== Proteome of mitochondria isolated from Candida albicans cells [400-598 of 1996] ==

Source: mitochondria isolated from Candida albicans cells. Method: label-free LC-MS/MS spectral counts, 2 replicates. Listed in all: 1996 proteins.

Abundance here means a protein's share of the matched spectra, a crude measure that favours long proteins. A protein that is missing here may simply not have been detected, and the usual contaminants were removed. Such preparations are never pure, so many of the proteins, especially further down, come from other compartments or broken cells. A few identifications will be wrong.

Uncharacterized protein (CAALFM_C502590CA) [A0A1D8PNG7]: 0.057%; Cation-transporting ATPase (CAALFM_C202490CA) [A0A1D8PGL4]: 0.057%; Elf1p (ELF1) [A0A1D8PTY4]: 0.057%; Phenylalanine--tRNA ligase, mitochondrial (MSF1) [Q5AD28]: 0.057%; Rab GDP dissociation inhibitor (GDI1) [A0A1D8PFX8]: 0.057%; Nucleoporin NUP188 (NUP188) [A0A1D8PEL3]: 0.057%; Mitochondrial peculiar membrane protein 1 (CAALFM_CR03120WA) [A0A1D8PSE0]: 0.057%; Mitofusin (FZO1) [Q59P94]: 0.057%; Glucose-6-phosphate isomerase (PGI1) [P83780]: 0.057%; Glutathione synthetase (GSH2) [Q5A359]: 0.057%; mitochondrial processing peptidase (MAS1) [A0A1D8PCY8]: 0.057%; Mitochondrial 54S ribosomal protein YmL27 (MRPL27) [Q5AHY8]: 0.057%; Peptidyl-prolyl cis-trans isomerase (CYP5) [A0A1D8PKL0]: 0.057%; E3 ubiquitin-protein ligase (RSP5) [Q59Y21]: 0.057%; Hgt19p (HGT19) [Q5A7L9]: 0.057%; Altered inheritance of mitochondria protein 36, mitochondrial (AIM36) [Q5ALN1]: 0.057%; Peptidyl-prolyl cis-trans isomerase (CYP1) [P22011]: 0.057%; Mitochondrial 54S ribosomal protein YmL25 (CAALFM_CR10830CA) [A0A1D8PUC5]: 0.057%; Large ribosomal subunit protein uL11 (RPL12) [Q5AJF7]: 0.057%; ATP-dependent RNA helicase DHH1 (DHH1) [Q5AAW3]: 0.055%; Small ribosomal subunit protein uS3 (RPS3) [A0A1D8PSV5]: 0.055%; DnaJ homolog 1, mitochondrial (MDJ1) [A0A1D8PNQ8]: 0.055%; NADH dehydrogenase [ubiquinone] 1 beta subcomplex subunit 9 (CAALFM_C602740WA) [A0A1D8PPZ0]: 0.055%; Mitochondrial 54S ribosomal protein YmL11 (CAALFM_C404820CA) [Q5A693]: 0.055%; Small ribosomal subunit protein uS9m (MRPS9) [O94150]: 0.055%.
Dip5p (DIP5) [A0A1D8PCR4]: 0.055%; NAD(P)H quinone oxidoreductase PST2 (PST2) [Q59Y37]: 0.055%; NADH dehydrogenase [ubiquinone] iron-sulfur protein 4, mitochondrial (CAALFM_C101010WA) [A0A1D8PCD3]: 0.055%; Mitochondrial 54S ribosomal protein YmL47 (CAALFM_C201030WA) [A0A1D8PG94]: 0.055%; AAA+ ATPase domain-containing protein (CAALFM_CR03640CA) [Q5A026]: 0.055%; NADH dehydrogenase [ubiquinone] 1 alpha subcomplex subunit MCI4 (MCI4) [Q5A995]: 0.055%; Mitochondrial 37S ribosomal protein RSM26 (CAALFM_C504530WA) [Q5AK82]: 0.055%; Large ribosomal subunit protein uL29m (MRPL4) [Q59RP7]: 0.055%; Acylglycerol lipase (CAALFM_C109980CA) [A0A1D8PEQ8]: 0.055%; Large ribosomal subunit protein eL20 (RPL20B) [A0A1D8PLC9]: 0.055%; General negative regulator of transcription subunit 1 (CDC39) [A0A1D8PQD2]: 0.053%; J domain-containing protein (CAALFM_C405810WA) [Q5A441]: 0.053%; Translation initiation factor eIF5 (TIF5) [A0A1D8PNF5]: 0.053%; Glutamate pyruvate transaminase (ALT1) [A0A1D8PJP4]: 0.053%; Cell division control protein 10 (CDC10) [P39827]: 0.053%; Large ribosomal subunit protein eL6 (RPL6) [A0A1D8PCX8]: 0.053%; Mitochondrial thiamine pyrophosphate carrier 1 (ANT1) [Q5AAQ7]: 0.053%; Small ribosomal subunit protein uS10m (RSM10) [Q5ADT9]: 0.053%; Tubulin beta chain (TUB2) [A0A1D8PC97]: 0.053%; Septin (CDC12) [A0A1D8PCY5]: 0.053%; GrpE protein homolog (MGE1) [Q5A9E1]: 0.053%; S-adenosylmethionine permease GAP4 (GAP4) [Q59WB3]: 0.053%; Mitochondrial nucleoid protein (CAALFM_C207190CA) [Q59Z25]: 0.053%; Glucose-6-phosphate 1-dehydrogenase (ZWF1) [A0A1D8PEG2]: 0.052%; Mitochondrial import inner membrane translocase subunit TIM54 (TIM54) [P48990]: 0.052%.
Transketolase (TKL1) [Q5A750]: 0.052%; MHD domain-containing protein (CAALFM_C400420CA) [A0A1D8PL12]: 0.052%; Bifunctional protein GAL10 (GAL10) [A0A1D8PCN0]: 0.052%; Septin (CDC3) [A0A1D8PD83]: 0.052%; Pyruvate kinase (CDC19) [P46614]: 0.052%; Tyrosine--tRNA ligase (CAALFM_C601050WA) [Q59WU2]: 0.052%; Nucleolar protein 56 (SIK1) [A0A1D8PU46]: 0.052%; Cystathionine beta-lyase (CAALFM_C200390CA) [Q5ACX5]: 0.052%; Cofilin (COF1) [A0A1D8PMW6]: 0.052%; Hgt7p (HGT7) [A0A1D8PG81]: 0.052%; glutathione transferase (GTT11) [A0A1D8PJR2]: 0.052%; Phosphatidylinositol-3-phosphatase (SAC1) [A0A1D8PEV5]: 0.052%; Eukaryotic translation initiation factor 5B (FUN12) [Q5A782]: 0.052%; MICOS complex subunit (CAALFM_C105490CA) [Q5A2C6]: 0.052%; Mitochondrial 37S ribosomal protein MRP1 (CAALFM_C301850WA) [A0A1D8PJB1]: 0.052%; pH-responsive protein 2 (PHR2) [O13318]: 0.052%; Mitochondrial thiamine pyrophosphate carrier 1 (CAALFM_C209590CA) [Q59YD1]: 0.052%; FK506-binding protein 1 (RBP1) [P28870]: 0.052%; Large ribosomal subunit protein mL40 (CAALFM_C108520CA) [Q59QC1]: 0.052%; Clathrin heavy chain (CHC1) [A0A1D8PPS9]: 0.05%; RNA methyltransferase (CAALFM_C403780CA) [A0A1D8PLX3]: 0.05%; Cullin (CDC53) [Q5AJB7]: 0.05%; Myosin 2 (MYO2) [Q5AKW2]: 0.05%; 60S acidic ribosomal protein P0 (RPP0) [A0A1D8PQS0]: 0.05%; SAM complex subunit (SAM50) [A0A1D8PKC1]: 0.05%.
CDP-diacylglycerol--glycerol-3-phosphate 3-phosphatidyltransferase (PEL1) [A0A1D8PQL5]: 0.05%; 2-oxoglutarate reductase (SER33) [Q5A3K7]: 0.05%; Large ribosomal subunit protein uL1 (RPL10A) [Q9UVJ4]: 0.05%; Mitochondrial thiamine pyrophosphate carrier 1 (RIM2) [Q59TD1]: 0.05%; Small ribosomal subunit protein eS7 (RPS7A) [Q5AJ93]: 0.05%; Large ribosomal subunit protein uL18 (RPL5) [Q5AGZ7]: 0.05%; Mitochondrial 37S ribosomal protein MRPS16 (CAALFM_C701020CA) [A0A1D8PQR2]: 0.05%; 26S proteasome regulatory subunit RPN8 (RPN8) [A0A1D8PNA8]: 0.05%; PCI domain-containing protein (TIF33) [Q59TB4]: 0.05%; Rab family GTPase (YPT1) [Q5AI00]: 0.05%; Large ribosomal subunit protein uL30 (RPL7A) [A0A1D8PDL6]: 0.05%; Cytochrome c oxidase subunit 1 (COX1) [P0C8K9]: 0.05%; Eukaryotic translation initiation factor 5A (ANB1) [O94083]: 0.048%; Ssz1p (SSZ1) [Q5A678]: 0.048%; Small ribosomal subunit protein RACK1 (ASC1) [P83774]: 0.048%; Rab family GTPase (YPT52) [A0A1D8PFT9]: 0.048%; Small ribosomal subunit protein eS8 (RPS8A) [Q59T44]: 0.048%; oxaloacetate tautomerase (CAALFM_C114320CA) [A0A1D8PFV6]: 0.048%; Mitochondrial 15S rRNA processing factor CCM1 (PPR7) [A0A1D8PIL7]: 0.048%; leucine--tRNA ligase (NAM2) [A0A1D8PQ56]: 0.048%; 3-hydroxy-3-methylglutaryl-coenzyme A reductase 1 (HMG1) [A0A1D8PD39]: 0.048%; Thiosulfate sulfurtransferase (CAALFM_CR07020WA) [A0A1D8PTD8]: 0.048%; Translation termination factor eRF1 (ERF1) [Q59ZH8]: 0.048%; Cytochrome b-c1 complex subunit 8, mitochondrial (QCR8) [A0A1D8PHA2]: 0.048%; Mitochondrial 54S ribosomal protein MRP49 (CAALFM_C702120CA) [Q5AH35]: 0.048%.
Large ribosomal subunit protein eL8A (RPL82) [A0A1D8PF11]: 0.048%; Large ribosomal subunit protein uL11m (MRPL19) [Q5AAS9]: 0.048%; rRNA 2'-O-methyltransferase fibrillarin (NOP1) [Q5A0V9]: 0.048%; TMEM205-like domain-containing protein (CAALFM_C113190WA) [A0A1D8PFM0]: 0.048%; NADH dehydrogenase [ubiquinone] 1 alpha subcomplex subunit (CAALFM_C302190CA) [Q5AJG7]: 0.048%; Ribosome-releasing factor 2, mitochondrial (MEF2) [Q5AAV3]: 0.046%; Mitochondrial 54S ribosomal protein YmL8 (MRPL8) [Q59RQ4]: 0.046%; K Homology domain-containing protein (CAALFM_C111860WA) [A0A1D8PF90]: 0.046%; Carbon catabolite-derepressing protein kinase (SNF1) [A0A1D8PN61]: 0.046%; Small ribosomal subunit protein bS18m (CAALFM_C104370CA) [Q59KY7]: 0.046%; Ammonium permease (FRP3) [A0A1D8PHP8]: 0.046%; Rho family GTPase (RAC1) [A0A1D8PDV5]: 0.046%; Ubiquinone biosynthesis O-methyltransferase, mitochondrial (COQ3) [Q5A4P2]: 0.046%; Type 2C protein phosphatase (PTC5) [Q5A388]: 0.046%; Uncharacterized protein (CAALFM_C203450WA) [A0A1D8PGU5]: 0.046%; Ubiquinone biosynthesis protein COQ4, mitochondrial (COQ4) [Q5AI44]: 0.046%; T-complex protein 1 subunit gamma (CCT3) [Q5AK16]: 0.046%; Mitochondrial 54S ribosomal protein IMG1 (CAALFM_C501050CA) [A0A1D8PN49]: 0.046%; Small ribosomal subunit protein uS8m (CAALFM_C202270CA) [Q5ALN2]: 0.046%; Uncharacterized protein (CAALFM_C600930CA) [Q59WV8]: 0.046%; Uncharacterized protein (CAALFM_C303210WA) [Q5AEE8]: 0.046%; Bifunctional AAA family ATPase chaperone/translocase (CAALFM_CR05970CA) [Q5A283]: 0.046%; T-complex protein 1 subunit delta (CAALFM_C402780WA) [A0A1D8PLN3]: 0.046%; Translation elongation factor EF1B gamma (CAM1) [A0A1D8PKC3]: 0.046%; Erp5p (ERP5) [A0A1D8PF48]: 0.046%.
Large ribosomal subunit protein uL13 (RPL16A) [Q5AB87]: 0.046%; Phosphatidyl synthase (CAALFM_C105160CA) [A0A1D8PDH0]: 0.046%; HIG1 domain-containing protein (CAALFM_C108610CA) [Q59QA9]: 0.046%; Small ribosomal subunit protein uS13 (RPS18) [A0A1D8PQQ5]: 0.046%; Mitochondrial 37S ribosomal protein MRP21 (MRP21) [Q5A1Z1]: 0.046%; F1F0 ATP synthase subunit k (ATP19) [A0A1D8PFD4]: 0.046%; valine--tRNA ligase (VAS1) [A0A1D8PHR0]: 0.045%; Septation protein 7 (SEP7) [Q59VX8]: 0.045%; Uncharacterized protein (CAALFM_C205220CA) [A0A1D8PHC5]: 0.045%; 26S proteasome regulatory subunit RPN2 (RPN2) [Q5A3L0]: 0.045%; Carboxymuconolactone decarboxylase-like domain-containing protein (CAALFM_C111890WA) [Q5A3J2]: 0.045%; Mitogen-activated protein kinase HOG1 (HOG1) [Q92207]: 0.045%; Dolichyl-diphosphooligosaccharide--protein glycosyltransferase subunit delta (CAALFM_C103600WA) [Q5AHZ2]: 0.045%; isoleucine--tRNA ligase (CAALFM_CR03400WA) [A0A1D8PSG5]: 0.045%; Oxidoreductase (CAALFM_C401510WA) [Q5AML3]: 0.045%; Large ribosomal subunit protein uL6 (RPL9B) [Q5AEN2]: 0.045%; Oleate-induced peroxisomal protein POX18 (CAALFM_C301420CA) [Q5AJ84]: 0.045%; Uncharacterized protein (CAALFM_C105180CA) [A0A1D8PDI3]: 0.045%; Cta3p (CTA3) [A0A1D8PF53]: 0.045%; Translation elongation factor 1 subunit beta (EFB1) [A0A1D8PM35]: 0.045%; Large ribosomal subunit protein eL15 (RPL15A) [Q5A6R1]: 0.045%; Amino acid transporter (GNP1) [Q59RL1]: 0.045%; Erv29p (ERV29) [Q5AMR7]: 0.045%; Dolichyl-phosphate-mannose--protein mannosyltransferase 4 (PMT4) [Q59X23]: 0.045%; Uncharacterized protein (CAALFM_C602530CA) [Q5AC28]: 0.045%.
Actin-related protein 2 (ARP2) [A0A1D8PTX1]: 0.045%; Band 7 domain-containing protein (SLP3) [A0A1D8PTU3]: 0.045%; CCT-beta (CCT2) [Q59YC4]: 0.045%; Small ribosomal subunit protein uS11m (CAALFM_C601980CA) [A0A1D8PPR6]: 0.045%; Protein YOP1 (CAALFM_C208160CA) [A0A1D8PI76]: 0.045%; MICOS complex subunit MIC10 (CAALFM_C404970CA) [A0A1D8PM81]: 0.043%; Rgd3p (RGD3) [A0A1D8PTI9]: 0.043%; Fumarate reductase (OSM1) [Q59T35]: 0.043%; Pom152p (POM152) [A0A1D8PG44]: 0.043%; Ras-related protein RSR1 (RSR1) [A0A1D8PS50]: 0.043%; P-type Na(+) transporter (ENA21) [Q5A5B0]: 0.043%; Serine/threonine-protein phosphatase (GLC7) [Q59N42]: 0.043%; Uncharacterized protein (CAALFM_C404130WA) [Q5A5V4]: 0.043%; Translation initiation factor eIF4G (TIF4631) [A0A1D8PI73]: 0.043%; Inorganic pyrophosphatase (IPP1) [P83777]: 0.043%; arginine--tRNA ligase (CAALFM_C101530CA) [A0A1D8PCI5]: 0.043%; Mitochondrial import inner membrane translocase subunit TIM16 (PAM16) [Q59ZW9]: 0.043%; Large ribosomal subunit protein uL16 (RPL10) [Q5AIB8]: 0.043%; TauD/TfdA-like domain-containing protein (CAALFM_C704310CA) [A0A1D8PRK5]: 0.043%; Thioesterase domain-containing protein (CAALFM_C504770WA) [Q5AK57]: 0.043%; Septin CDC11 (CDC11) [G1UB61]: 0.043%; Large ribosomal subunit protein mL67 (MHR1) [Q5A2A2]: 0.043%; Dao1p (DAO1) [A0A1D8PD33]: 0.043%; Delta(7)-sterol 5(6)-desaturase ERG3 (ERG3) [Q59VG6]: 0.043%; Eukaryotic translation initiation factor 4E (TIF45) [Q9P975]: 0.043%.
Cytochrome c oxidase subunit 9, mitochondrial (COX9) [A0A1D8PHI5]: 0.043%; Endoplasmic reticulum transmembrane protein (CAALFM_C202410WA) [A0A1D8PGL1]: 0.043%; Ssh1p (SSH1) [A0A1D8PDL0]: 0.043%; Glutathione peroxidase (GPX31) [Q59WW7]: 0.043%; Protein phosphatase (PTC7) [A0A1D8PL06]: 0.041%; Mitochondrial fusion and transport protein UGO1 (CAALFM_C504170WA) [A0A1D8PNW6]: 0.041%; Adenosylhomocysteinase (SAH1) [P83783]: 0.041%; Altered inheritance of mitochondria protein 18, mitochondrial (CAALFM_C307940WA) [A0A1D8PKW5]: 0.041%; Small ribosomal subunit protein uS17 (orf19.4149.1) [A0A1D8PN83]: 0.041%; GTP-binding protein (DRG1) [Q5A779]: 0.041%; Rho GDP-dissociation inhibitor (RDI1) [Q5AND4]: 0.041%; Pho91p (PHO91) [Q59VZ6]: 0.041%; T-complex protein 1 subunit zeta (CCT6) [A0A1D8PMN9]: 0.041%; AB hydrolase-1 domain-containing protein (CAALFM_C208390WA) [Q59K70]: 0.041%; Calcium-transporting ATPase (PMR1) [A0A1D8PQK6]: 0.041%; Protein ARG5,6, mitochondrial (ARG5:6) [A0A1D8PEI6]: 0.041%; Branched-chain-amino-acid aminotransferase (BAT21) [A0A1D8PH42]: 0.041%; AB hydrolase-1 domain-containing protein (CAALFM_C110690WA) [Q59WE9]: 0.041%; Sidoreflexin (CAALFM_C109470CA) [Q5APF5]: 0.041%; 1-acyl-sn-glycerol-3-phosphate acyltransferase (SLC1) [Q5AEL8]: 0.041%; Dodecenoyl-CoA isomerase (ECI1) [Q5A318]: 0.041%; Protein transport protein SEC23 (SEC23) [Q5A455]: 0.041%; Large ribosomal subunit protein mL43 (MRPL51) [Q5A3J1]: 0.041%; T-complex protein 1 subunit epsilon (CCT5) [Q59Z12]: 0.039%.